slc1a3a, Amino acid transporter in Danio rerio [Q6P4V2]

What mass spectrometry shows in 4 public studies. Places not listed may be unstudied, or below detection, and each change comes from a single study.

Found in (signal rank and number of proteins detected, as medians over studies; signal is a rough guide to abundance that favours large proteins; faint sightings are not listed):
- PAC2 cells: no. 1500 of 6400 (1 study)
- larva: no. 880 of 1300 (1 study)
- liver: no. 2900 of 5200 (1 study)
- larval trunk: no. 3200 of 5700 (1 study)

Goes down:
- zebrafish PAC2 embryonic cell line cultured cells | day 14 (stationary phase) vs day 8 (exponential phase) | 1.6x (n=4)
- zebrafish PAC2 embryonic cell line cultured cells | day 28 (late stationary phase) vs day 4 (early exponential phase) | 2.1x (n=3)
- zebrafish PAC2 embryonic cell line cultured cells | day 18 (early stationary phase) vs day 7 (mid-exponential phase) | 2.6x (n=3)